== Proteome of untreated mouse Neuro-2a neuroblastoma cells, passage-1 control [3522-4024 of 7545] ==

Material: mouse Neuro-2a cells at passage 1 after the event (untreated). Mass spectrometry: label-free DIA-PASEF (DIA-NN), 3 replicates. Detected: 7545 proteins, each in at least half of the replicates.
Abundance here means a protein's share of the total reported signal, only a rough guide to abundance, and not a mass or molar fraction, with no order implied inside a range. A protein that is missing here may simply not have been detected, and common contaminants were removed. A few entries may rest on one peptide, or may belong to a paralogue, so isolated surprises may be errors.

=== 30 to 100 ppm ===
gene_name	description
1700025G04Rik	Uncharacterized protein C1orf21 homolog
2310022A10Rik	Uncharacterized protein C19orf47 homolog
Abcc1	Multidrug resistance-associated protein 1
Abcc5	ATP-binding cassette sub-family C member 5
Abracl	Costars family protein ABRACL
Actr3b	Actin-related protein 3B
Acy1	Aminoacylase-1
Adar	Double-stranded RNA-specific adenosine deaminase
Adgrl2	Adhesion G protein-coupled receptor L2
Ado	2-aminoethanethiol dioxygenase
Aga	N(4)-(beta-N-acetylglucosaminyl)-L-asparaginase
Agpat5	1-acyl-sn-glycerol-3-phosphate acyltransferase epsilon
Ahdc1	Transcription factor Gibbin
Alad	Delta-aminolevulinic acid dehydratase
Alg11	GDP-Man:Man(3)GlcNAc(2)-PP-Dol alpha-1,2-mannosyltransferase
Alg13	UDP-N-acetylglucosamine transferase subunit ALG13
Alg9	Alpha-1,2-mannosyltransferase ALG9
Anapc5	Anaphase-promoting complex subunit 5
Ap1s1	AP-1 complex subunit sigma-1A
Appl1	DCC-interacting protein 13-alpha
Arhgap30/Arhgap32/Arhgap33	Rho GTPase-activating protein 30
Arhgef1	Rho guanine nucleotide exchange factor 1
Arid1b	AT-rich interactive domain-containing protein 1B
Arih1	E3 ubiquitin-protein ligase ARIH1
Arl2	ADP-ribosylation factor-like protein 2
Arl6ip6	ADP-ribosylation factor-like protein 6-interacting protein 6
Arrb2	Beta-arrestin-2
Ascc2	Activating signal cointegrator 1 complex subunit 2
Aspscr1	Tether containing UBX domain for GLUT4
Atf1	Cyclic AMP-dependent transcription factor ATF-1
Atg3	Ubiquitin-like-conjugating enzyme ATG3
Atg5	Autophagy protein 5
Atp13a3	Polyamine-transporting ATPase 13A3
Atxn7l2	Ataxin 7-like 2
Auh	Methylglutaconyl-CoA hydratase, mitochondrial
Bex1	Protein BEX1
Birc6	Dual E2 ubiquitin-conjugating enzyme/E3 ubiquitin-protein ligase BIRC6
Blm	RecQ-like DNA helicase BLM
Bnip3l	BCL2/adenovirus E1B 19 kDa protein-interacting protein 3-like
Bri3	Membrane protein BRI3
Bub1b	Mitotic checkpoint serine/threonine-protein kinase BUB1 beta
Bud13	BUD13 homolog
C2cd2l	Phospholipid transfer protein C2CD2L
Cacfd1	Calcium channel flower homolog
Cacul1	CDK2-associated and cullin domain-containing protein 1
Camk2g	Calcium/calmodulin-dependent protein kinase type II subunit gamma
Carnmt1	Carnosine N-methyltransferase
Cbx2	Chromobox protein homolog 2
Ccdc25	Coiled-coil domain-containing protein 25
Ccnd1	G1/S-specific cyclin-D1
Ccnh	Cyclin-H
Cdc16	Cell division cycle protein 16 homolog
Cdc26	Anaphase-promoting complex subunit CDC26
Cdc42ep1	Cdc42 effector protein 1
Cdk17	Cyclin-dependent kinase 17
Cdk5rap2	CDK5 regulatory subunit-associated protein 2
Cdk9	Cyclin-dependent kinase 9
Cep152	Centrosomal protein of 152 kDa
Cep250	Centrosome-associated protein CEP250
Cep63	Centrosomal protein of 63 kDa
Cfap20	Cilia- and flagella-associated protein 20
Chfr	E3 ubiquitin-protein ligase CHFR
Chm	Rab proteins geranylgeranyltransferase component A 1
Chmp3	Charged multivesicular body protein 3
Chmp5	Charged multivesicular body protein 5
Chst11	Carbohydrate sulfotransferase 11
Chtf18	Chromosome transmission fidelity protein 18 homolog
Cib1	Calcium and integrin-binding protein 1
Cit	Citron Rho-interacting kinase
Clasp1	CLIP-associating protein 1
Clasp2	CLIP-associating protein 2
Clcn5	H(+)/Cl(-) exchange transporter 5
Cldnd1	Claudin domain-containing protein 1
Clip1	CAP-Gly domain-containing linker protein 1
Clip3	CAP-Gly domain-containing linker protein 3
Clptm1l	Lipid scramblase CLPTM1L
Clstn1	Calsyntenin-1
Cnot2	CCR4-NOT transcription complex subunit 2
Cnot4	CCR4-NOT transcription complex subunit 4
Cnot8	CCR4-NOT transcription complex subunit 8
Cnst	Consortin
Cog2	Conserved oligomeric Golgi complex subunit 2
Commd3	COMM domain-containing protein 3
Cops7b	COP9 signalosome complex subunit 7b
Coq3	Ubiquinone biosynthesis O-methyltransferase, mitochondrial
Coro1a	Coronin-1A
Cpne3	Copine-3
Crebbp/Ep300	Histone lysine acetyltransferase CREBBP
Crkl	Crk-like protein
Crocc	Rootletin
Crot	Peroxisomal carnitine O-octanoyltransferase
Cth	Cystathionine gamma-lyase
Ctps2	CTP synthase 2
Cyth3	Cytohesin-3
Dapk1	Death-associated protein kinase 1
Dapk3	Death-associated protein kinase 3
Dars2	Aspartate--tRNA ligase, mitochondrial
Dck	Deoxycytidine kinase
Dctn6	Dynactin subunit 6
Dcun1d5/Dcun1d4	DCN1-like protein 5
Ddx28	Probable ATP-dependent RNA helicase DDX28
Ddx31	ATP-dependent DNA helicase DDX31
Ddx49	Probable ATP-dependent RNA helicase DDX49
Derl1	Derlin-1
Derpc	Decreased expression in renal and prostate cancer protein
Dglucy	D-glutamate cyclase, mitochondrial
Dhx37	DEAH (Asp-Glu-Ala-His) box polypeptide 37
Dlgap4	Disks large-associated protein 4
Dnajc10	DnaJ homolog subfamily C member 10
Dok1	Docking protein 1
Dtymk	Thymidylate kinase
Dvl2	Segment polarity protein dishevelled homolog DVL-2
Ears2	Nondiscriminating glutamyl-tRNA synthetase EARS2, mitochondrial
Edc3	Enhancer of mRNA-decapping protein 3
Eif2b5	Translation initiation factor eIF2B subunit epsilon
Ell	RNA polymerase II elongation factor ELL
Elp4	Elongator complex protein 4
Eno2	Gamma-enolase
Eno3	Beta-enolase
Ensa	Alpha-endosulfine
Entpd6	Ectonucleoside triphosphate diphosphohydrolase 6
Epc1	Enhancer of polycomb homolog 1
Eral1	GTPase Era, mitochondrial
Erc1	ELKS/Rab6-interacting/CAST family member 1
Esco2	N-acetyltransferase ESCO2
Etv6	Transcription factor ETV6
Exoc2	Exocyst complex component 2
Fam111a	Serine protease FAM111A
Fam168a	Protein FAM168A
Fam3a	Protein FAM3A
Fanci	Fanconi anemia group I protein homolog
Fbxl19	F-box/LRR-repeat protein 19
Fbxo11	F-box only protein 11
Fbxo28	F-box only protein 28
Fbxo6	F-box only protein 6
Fcf1	rRNA-processing protein FCF1 homolog
Fdft1	Squalene synthase
Fdx2	Ferredoxin-2, mitochondrial
Fermt2	Fermitin family homolog 2
Fgfr1op2	FGFR1 oncogene partner 2 homolog
Foxj3	Forkhead box protein J3
Foxred1	FAD-dependent oxidoreductase domain-containing protein 1
Fsd1l	FSD1-like protein
Gabarapl1	Gamma-aminobutyric acid receptor-associated protein-like 1
Gale	UDP-glucose 4-epimerase
Galnt1	Polypeptide N-acetylgalactosaminyltransferase 1
Gbf1	Golgi-specific brefeldin A-resistance guanine nucleotide exchange factor 1
Gclc	Glutamate--cysteine ligase catalytic subunit
Ghitm	Growth hormone-inducible transmembrane protein
Git1	ARF GTPase-activating protein GIT1
Glce	D-glucuronyl C5-epimerase
Gle1	mRNA export factor GLE1
Glmp	Glycosylated lysosomal membrane protein
Gm49416	Uncharacterized protein C11orf98 homolog
Gm56451	Predicted gene, 56451
Gmpr	GMP reductase 1
Gnptg	N-acetylglucosamine-1-phosphotransferase subunit gamma
Gprasp1	G-protein coupled receptor-associated sorting protein 1
Gpsm1	G-protein-signaling modulator 1
Gpx4	Phospholipid hydroperoxide glutathione peroxidase GPX4
Grip1	Glutamate receptor-interacting protein 1
Gripap1	GRIP1-associated protein 1
Gtf2i	General transcription factor II-I
Gtf3c1	General transcription factor 3C polypeptide 1
Hcfc2	Host cell factor 2
Hdac6	Protein deacetylase HDAC6
Hdhd3	Haloacid dehalogenase-like hydrolase domain-containing protein 3
Hectd3	E3 ubiquitin-protein ligase HECTD3
Hint3	Adenosine 5'-monophosphoramidase HINT3
Hira	Protein HIRA
Hjurp	Holliday junction recognition protein
Hmbs	Porphobilinogen deaminase
Hmgcs1	Hydroxymethylglutaryl-CoA synthase, cytoplasmic
Homer1	Homer protein homolog 1
Homer3	Homer protein homolog 3
Hspa12a	Heat shock 70 kDa protein 12A
Ice1	Little elongation complex subunit 1
Ifnar2	Interferon alpha/beta receptor 2
Igbp1	Immunoglobulin-binding protein 1
Igsf8	Immunoglobulin superfamily member 8
Impa2	Inositol monophosphatase 2
Ing3	Inhibitor of growth protein 3
Inppl1	Phosphatidylinositol 3,4,5-trisphosphate 5-phosphatase 2
Ints14	Integrator complex subunit 14
Ints5	Integrator complex subunit 5
Ints9	Integrator complex subunit 9
Ipo11	Importin-11
Irf2	Interferon regulatory factor 2
Irs2	Insulin receptor substrate 2
Islr2	Immunoglobulin superfamily containing leucine-rich repeat protein 2
Isoc1	Isochorismatase domain-containing protein 1
Itfg1	T-cell immunomodulatory protein
Khdc4	KH homology domain-containing protein 4
Kif1b/Kif1a	Kinesin-like protein KIF1B
Kif20b	Kinesin-like protein KIF20B
Kifc5b	Kinesin-like protein
Kin	DNA/RNA-binding protein KIN17
Knop1	Lysine-rich nucleolar protein 1
Kpna1	Importin subunit alpha-5
Krt19/Krt14/Krt17/…	Keratin, type I cytoskeletal 19
Lamc3	Laminin subunit gamma-3
Lancl1	Glutathione S-transferase LANCL1
Lancl2	LanC-like protein 2
Ldah	Lipid droplet-associated hydrolase
Lgals3bp	Galectin-3-binding protein
Lgals9	Galectin-9
Lgalsl	Galectin-related protein
Limch1	LIM and calponin homology domains-containing protein 1
Lmbr1	Limb region 1 protein
Lpcat3	Lysophospholipid acyltransferase 5
Lrp1	Prolow-density lipoprotein receptor-related protein 1
Lrsam1	E3 ubiquitin-protein ligase LRSAM1
LRWD1	Leucine-rich repeat and WD repeat-containing protein 1
Lsm11	U7 snRNA-associated Sm-like protein LSm11
Lzic	Protein LZIC
Maea	E3 ubiquitin-protein transferase MAEA
Map7d1	MAP7 domain-containing protein 1
Mapk8ip3	C-Jun-amino-terminal kinase-interacting protein 3
Mcmbp	Mini-chromosome maintenance complex-binding protein
Mcub	Calcium uniporter regulatory subunit MCUb, mitochondrial
Meaf6	Chromatin modification-related protein MEAF6
Med30	Mediator of RNA polymerase II transcription subunit 30
Mepce	7SK snRNA methylphosphate capping enzyme
Mga	MAX gene-associated protein
Mgme1	Mitochondrial genome maintenance exonuclease 1
Mief1	Mitochondrial dynamics protein MID51
Miga2	Mitoguardin 2
Minpp1	Multiple inositol polyphosphate phosphatase 1
Mkrn1	E3 ubiquitin-protein ligase makorin-1
Mkrn2	E3 ubiquitin-protein ligase makorin-2
Mnat1	CDK-activating kinase assembly factor MAT1
Mospd1	Motile sperm domain-containing protein 1
Mpdz	Multiple PDZ domain protein
Mpg	DNA-3-methyladenine glycosylase
Mrm1	rRNA methyltransferase 1, mitochondrial
Mrpl27	Large ribosomal subunit protein bL27m
Mrpl32	Large ribosomal subunit protein bL32m
Mrpl33	Large ribosomal subunit protein bL33m
Mrps11	Small ribosomal subunit protein uS11m
Mrps18a	Large ribosomal subunit protein mL66
Msh6	DNA mismatch repair protein Msh6
Msi1	RNA-binding protein Musashi homolog 1
Mtf2	Metal-response element-binding transcription factor 2
Mtif3	Translation initiation factor IF-3, mitochondrial
Mtrf1l	Peptide chain release factor 1-like, mitochondrial
Naa10	N-terminal amino-acid N(alpha)-acetyltransferase NatA
Nars2	Asparaginyl-tRNA synthetase
Ncapg	Non-SMC condensin I complex, subunit G
Ncor1	Nuclear receptor corepressor 1
Ndufa3	NADH dehydrogenase [ubiquinone] 1 alpha subcomplex subunit 3
Ndufaf5	Arginine-hydroxylase NDUFAF5, mitochondrial
Ndufaf7	Protein arginine methyltransferase NDUFAF7, mitochondrial
Ndufb11	NADH dehydrogenase [ubiquinone] 1 beta subcomplex subunit 11, mitochondrial
Nelfa	Negative elongation factor A
Nexn	Nexilin
Nfyc	Nuclear transcription factor Y subunit gamma
Ngrn	Neugrin
Nkap	NF-kappa-B-activating protein
Nkx2-5	Homeobox protein Nkx-2.5
Nosip	Nitric oxide synthase-interacting protein
Nptxr	Neuronal pentraxin receptor
Nr2c2	Nuclear receptor subfamily 2 group C member 2
Nsg1	Neuronal vesicle trafficking-associated protein 1
Nsmce1	Non-structural maintenance of chromosomes element 1 homolog
Nsun5	28S rRNA (cytosine-C(5))-methyltransferase
Nt5c3b	7-methylguanosine phosphate-specific 5'-nucleotidase
Nub1	NEDD8 ultimate buster 1
Nusap1	Nucleolar and spindle-associated protein 1
Oard1	ADP-ribose glycohydrolase OARD1
Orc5	Origin recognition complex subunit 5
Oxr1	Oxidation resistance protein 1
P2rx7	P2X purinoceptor 7
P3h3	Prolyl 3-hydroxylase 3
Paip2/Paip2b	Polyadenylate-binding protein-interacting protein 2
Palmd	Palmdelphin
Papss1	Bifunctional 3'-phosphoadenosine 5'-phosphosulfate synthase 1
Parvb	Beta-parvin
Pccb	Propionyl-CoA carboxylase beta chain, mitochondrial
Pcdhga1	Protocadherin gamma A1
Pcdhga4/Pcdha4	Protocadherin gamma-A4
Pcsk1n	ProSAAS
Pdcd10	Programmed cell death protein 10
Pde12	2',5'-phosphodiesterase 12
Pdp1	[Pyruvate dehydrogenase [acetyl-transferring]]-phosphatase 1, mitochondrial
Pdxk	Pyridoxal kinase
Pdzd8	PDZ domain-containing protein 8
Pex16	Peroxisomal membrane protein PEX16
Pgap1	GPI inositol-deacylase
Pgm2	Phosphopentomutase
Pgm5	Phosphoglucomutase-like protein 5
Phc1	Polyhomeotic-like protein 1
Phf21a	PHD finger protein 21A
Phka2	Phosphorylase b kinase regulatory subunit alpha, liver isoform
Phldb1	Pleckstrin homology-like domain family B member 1
Pi16	Peptidase inhibitor 16
Pinx1	PIN2/TERF1-interacting telomerase inhibitor 1
Pir	Pirin
Pkhd1l1	Fibrocystin-L
Pkp2	Plakophilin-2
Plcb3	1-phosphatidylinositol 4,5-bisphosphate phosphodiesterase beta-3
Plekha5	Pleckstrin homology domain-containing, family A member 5
Plekhh3	Pleckstrin homology domain-containing family H member 3
Plgrkt	Plasminogen receptor (KT)
Plscr3	Phospholipid scramblase 3
Pnkp	Bifunctional polynucleotide phosphatase/kinase
Poc5	Centrosomal protein POC5
Pola1	DNA polymerase alpha catalytic subunit
Polr2d	DNA-directed RNA polymerase II subunit RPB4
Polr2g	DNA-directed RNA polymerase II subunit RPB7
Pou2f3/Pou2f1	POU domain, class 2, transcription factor 3
Ppfibp2	Liprin-beta-2
Ppil2	RING-type E3 ubiquitin-protein ligase PPIL2
Ppil3	Peptidyl-prolyl cis-trans isomerase-like 3
Ppp1r12c	Protein phosphatase 1 regulatory subunit 12C
Ppp1r21	Protein phosphatase 1 regulatory subunit 21
Ppp2r1b	Serine/threonine-protein phosphatase 2A 65 kDa regulatory subunit A beta isoform
Ppp6r3	Serine/threonine-protein phosphatase 6 regulatory subunit 3
Ppt1	Palmitoyl-protein thioesterase 1
Prim1	DNA primase small subunit
Prkar1b	cAMP-dependent protein kinase type I-beta regulatory subunit
Prnp	Major prion protein
Prpsap2	Phosphoribosyl pyrophosphate synthase-associated protein 2
Psmb3	Proteasome subunit beta type-3
Psme3ip1	PSME3-interacting protein
Psme4	Proteasome activator complex subunit 4
Psmg1	Proteasome assembly chaperone 1
Ptcd1	Pentatricopeptide repeat-containing protein 1, mitochondrial
Ptp4a1	Protein tyrosine phosphatase type IVA 1
Ptpn12	Tyrosine-protein phosphatase non-receptor type 12
Ptprj	Receptor-type tyrosine-protein phosphatase eta
Purb	Transcriptional regulator protein Pur-beta
Pwwp3a	PWWP domain-containing DNA repair factor 3A
Pycr1	Pyrroline-5-carboxylate reductase 1, mitochondrial
Rab39b	Ras-related protein Rab-39B
Rab3gap1	Rab3 GTPase-activating protein catalytic subunit
Rabggtb	Geranylgeranyl transferase type-2 subunit beta
Rad23a	UV excision repair protein RAD23 homolog A
Rad51ap1	RAD51-associated protein 1
Rai1	Retinoic acid-induced protein 1
Ralgapa1	Ral GTPase-activating protein subunit alpha-1
Rbm38	RNA-binding protein 38
Rbx1	E3 ubiquitin-protein ligase RBX1
Rdh13	Retinol dehydrogenase 13
Rftn1	Raftlin
Rgs19	Regulator of G-protein signaling 19
Rhob	Rho-related GTP-binding protein RhoB
Rida	2-iminobutanoate/2-iminopropanoate deaminase
Rint1	RAD50-interacting protein 1
Riok2	Serine/threonine-protein kinase RIO2
Rnf214	RING finger protein 214
Rpgrip1l	Protein fantom
Rpp38	Ribonuclease P protein subunit p38
Rtf1	RNA polymerase-associated protein RTF1 homolog
Rufy1	RUN and FYVE domain-containing protein 1
Rundc3a	RUN domain-containing protein 3A
S100a13	Protein S100-A13
Sap30	Histone deacetylase complex subunit SAP30
Seh1l	Nucleoporin SEH1
Sema4b	Semaphorin-4B
Senp1	Sentrin-specific protease 1
Senp7	Sentrin-specific protease 7
Serf2	Small EDRK-rich factor 2
Setd2	Histone-lysine N-methyltransferase SETD2
Setd7	Histone-lysine N-methyltransferase SETD7
Sfr1	Swi5-dependent recombination DNA repair protein 1 homolog
Sgce	Epsilon-sarcoglycan
Sgf29	SAGA-associated factor 29
Sh3glb1	Endophilin-B1
Shc1	SHC-transforming protein 1
Shoc2	Leucine-rich repeat protein SHOC-2
Sik3	Serine/threonine-protein kinase SIK3
Sil1	Nucleotide exchange factor SIL1
Sirt2	NAD-dependent protein deacetylase sirtuin-2
Slain2	SLAIN motif-containing protein 2
Slc16a10	Monocarboxylate transporter 10
Slc19a1	Reduced folate transporter
Slc20a1	Sodium-dependent phosphate transporter 1
Slc27a1	Long-chain fatty acid transport protein 1
Slc35a1	CMP-sialic acid transporter
Slc38a10	Solute carrier family 38 member 10
Slc38a7	Sodium-coupled neutral amino acid transporter 7
Slc39a11	Zinc transporter ZIP11
Slc9a8	Sodium/hydrogen exchanger 8
Smad4	Mothers against decapentaplegic homolog 4
Smap1	Stromal membrane-associated protein 1
Smarcad1	SWI/SNF-related matrix-associated actin-dependent regulator of chromatin subfamily A containing DEAD/H box 1
Smc5	Structural maintenance of chromosomes protein 5
Smim12	Small integral membrane protein 12
Snap29	Synaptosomal-associated protein 29
Snip1	Smad nuclear-interacting protein 1
Snx16	Sorting nexin-16
Spag5	Sperm-associated antigen 5
Spdl1	Protein Spindly
Specc1l	Cytospin-A
Spice1	Spindle and centriole-associated protein 1
Spin1	Spindlin-1
Spns1	Protein spinster homolog 1
Spry1	Protein sprouty homolog 1
Sqle	Squalene monooxygenase
Srek1	Splicing regulatory glutamine/lysine-rich protein 1
Ssh1	Protein phosphatase Slingshot homolog 1
Stk32a	Serine/threonine-protein kinase 32A
Strip2/Strip1	Striatin-interacting proteins 2
Stx1b	Syntaxin-1B
Stx5	Syntaxin-5
Suco	SUN domain-containing ossification factor
Sumf2	Inactive C-alpha-formylglycine-generating enzyme 2
Swap70	Switch-associated protein 70
Tacc2	Transforming acidic coiled-coil-containing protein 2
Tada1	Transcriptional adapter 1
Taf1	Transcription initiation factor TFIID subunit 1
Taf1a	TATA box-binding protein-associated factor RNA polymerase I subunit A
Taf5l	TAF5-like RNA polymerase II p300/CBP-associated factor-associated factor 65 kDa subunit 5L
Tapbp	Tapasin
Tapt1	Transmembrane anterior posterior transformation protein 1
Tarbp2	RISC-loading complex subunit TARBP2
Tbc1d4	TBC1 domain family member 4
Tbk1	Serine/threonine-protein kinase TBK1
Tbx2	T-box transcription factor TBX2
Tenm3	Teneurin-3
Tex2	Testis-expressed protein 2
Timm10b	Mitochondrial import inner membrane translocase subunit Tim10 B
Tmbim6	Bax inhibitor 1
Tmc6	Transmembrane channel-like protein 6
Tmed3	Transmembrane emp24 domain-containing protein 3
Tmem160	Transmembrane protein 160
Tmem19	Transmembrane protein 19
Tmem263	Transmembrane protein 263
Tmem41a	Transmembrane protein 41A
Tmem70	Transmembrane protein 70, mitochondrial
Tmtc2	Protein O-mannosyl-transferase TMTC2
Tmub1	Transmembrane and ubiquitin-like domain-containing protein 1
Tnk2	Activated CDC42 kinase 1
Tomm6	Mitochondrial import receptor subunit TOM6 homolog
Tonsl	Tonsoku-like protein
Tor1aip2	Torsin-1A-interacting protein 2
Tpgs1	Tubulin polyglutamylase complex subunit 1
Tpm2	Tropomyosin beta chain
Tprn	Taperin
Tram1	Translocating chain-associated membrane protein 1
Trappc4	Trafficking protein particle complex subunit 4
Trappc6b	Trafficking protein particle complex subunit 6B
Trappc8	Trafficking protein particle complex 8
Trim3	Tripartite motif-containing protein 3
Trip10	Cdc42-interacting protein 4
Trip13	Pachytene checkpoint protein 2 homolog
Trpm3	Transient receptor potential cation channel subfamily M member 3
Tsc22d1/Tsc22d2	TSC22 domain family protein 1
Ttc4	Tetratricopeptide repeat protein 4
Ttll7	Tubulin polyglutamylase TTLL7
Tubgcp2	Gamma-tubulin complex component 2
Twnk	Twinkle mtDNA helicase
Txlng	Gamma-taxilin
Txn2	Thioredoxin, mitochondrial
Txndc9	Thioredoxin domain-containing protein 9
Tyw3	tRNA wybutosine-synthesizing protein 3 homolog
Uap1l1	UDP-N-acetylhexosamine pyrophosphorylase-like protein 1
Ubac2	Ubiquitin-associated domain-containing protein 2
Ube2d1	Ubiquitin-conjugating enzyme E2 D1
Ube2o	(E3-independent) E2 ubiquitin-conjugating enzyme UBE2O
Ube2z	Ubiquitin-conjugating enzyme E2 Z
Ubr5	E3 ubiquitin-protein ligase UBR5
Ugdh	UDP-glucose 6-dehydrogenase
Uhrf2	E3 ubiquitin-protein ligase UHRF2
Ung	Uracil-DNA glycosylase
Urb2	URB2 ribosome biogenesis 2 homolog (S. cerevisiae)
Usp19	Ubiquitin carboxyl-terminal hydrolase 19
Usp3	Ubiquitin carboxyl-terminal hydrolase 3
Usp33	Ubiquitin carboxyl-terminal hydrolase 33
Utp23	rRNA-processing protein UTP23 homolog
Vezf1	Vascular endothelial zinc finger 1
Vps13a	Intermembrane lipid transfer protein VPS13A
Vps37b	Vacuolar protein sorting-associated protein 37B
Vps51	Vacuolar protein sorting-associated protein 51 homolog
Vti1a	Vesicle transport through interaction with t-SNAREs homolog 1A
Vwa8	von Willebrand factor A domain-containing protein 8
Wapl	Wings apart-like protein homolog
Wasf1	Actin-binding protein WASF1
Wdr37	WD repeat-containing protein 37
Wdr45b	WD repeat domain phosphoinositide-interacting protein 3
Wdr83	WD repeat domain-containing protein 83
Wdr90	WD repeat-containing protein 90
Wfs1	Wolframin
Wwp1/Wwp2	NEDD4-like E3 ubiquitin-protein ligase WWP1
Xbp1	X-box-binding protein 1
Xkr7	XK-related protein 7
Xpo7	Exportin-7
Xrn1	5'-3' exoribonuclease 1
Yeats4	YEATS domain-containing protein 4
Yif1b	Protein YIF1B
Zcchc8	Zinc finger CCHC domain-containing protein 8
Zdhhc20	Palmitoyltransferase ZDHHC20
Zfp37	Zinc finger protein 37
Zfp617	Zfp617 protein
Zfp62	Zinc finger protein 62
Zfx	Zinc finger X-chromosomal protein
Zfyve1	Zinc finger FYVE domain-containing protein 1
Zmym2	Zinc finger MYM-type protein 2
Znf319	Zinc finger protein 319
Znf462	Zinc finger protein 462
Znf830	Zinc finger protein 830
Znhit6	Box C/D snoRNA protein 1
Zwilch	Protein zwilch homolog